**HexCer 18:1;O2/20:4**

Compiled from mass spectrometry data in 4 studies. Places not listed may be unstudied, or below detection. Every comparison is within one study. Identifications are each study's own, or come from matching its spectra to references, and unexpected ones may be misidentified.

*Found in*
  left ventricle (Homo sapiens) [2 studies]
  T3M4 cells (Homo sapiens) [1 study]
  liver (Mus musculus) [1 study]
  liver tumor (Mus musculus) [1 study]